**Low-density lipoprotein receptor-related protein 2 (Lrp2), Rattus norvegicus [P98158]**

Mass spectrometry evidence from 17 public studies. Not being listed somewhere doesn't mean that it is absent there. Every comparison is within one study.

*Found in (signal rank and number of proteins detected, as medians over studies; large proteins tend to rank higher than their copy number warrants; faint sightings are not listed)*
• urine | rank 62 of 1900 (1 study)
• kidney tubules | rank 210 of 5900 (1 study)
• kidney | rank 150 of 2900 (5 studies, 54 to 380)
• glomerulus | rank 340 of 6200 (1 study)
• heart primordium | rank 540 of 7200 (1 study)
• cochlea | rank 370 of 2000 (1 study)
• spleen | rank 1400 of 2600 (1 study)
• testis | rank 1800 of 2900 (3 studies, 1600 to 2000)
• skeletal muscle | rank 2100 of 3400 (1 study)
• cerebral cortex | rank 2300 of 3900 (1 study)
• cerebellum molecular layer | rank 2800 of 5100 (1 study)
• lung | rank 2900 of 5100 (3 studies, 1800 to 3000)
• primitive heart tube | rank 4000 of 7100 (1 study)
• spinal cord | rank 3600 of 5500 (2 studies, 3000 to 4200)

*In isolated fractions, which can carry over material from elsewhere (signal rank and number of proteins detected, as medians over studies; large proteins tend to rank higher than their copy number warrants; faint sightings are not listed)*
• urine, extracellular vesicles | rank 14 of 410 (1 study)
• kidney, mitochondria | rank 32 of 810 (1 study)
• juxtamedullary renal cortex, depleted of abundant proteins | rank 170 of 1500 (1 study)
• outer renal cortex, depleted of abundant proteins | rank 230 of 1500 (1 study)

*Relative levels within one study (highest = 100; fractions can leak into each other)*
• kidney 100, liver 10, brain 7, spleen 7, down to lung 2
• kidney 100, skeletal muscle 6, testis 2, lung 1

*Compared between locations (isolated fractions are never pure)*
• Rattus norvegicus | kidney vs lung | 56x higher (n=8, technical repeats)
• Rattus norvegicus | kidney vs liver | quantified only in kidney (n=3)
• Rattus norvegicus | tubules vs glomeruli, after ex vivo perifusion | 2.5x higher (n=3)
• Rattus norvegicus | lung vs kidney | 82x lower (n=4)
• Rattus norvegicus | skeletal muscle vs heart | 2.2x higher (n=8, technical repeats)
• Rattus norvegicus | leg muscle vs kidney | 16x lower (n=4)
• Rattus norvegicus | testis vs kidney | 32x lower (n=4)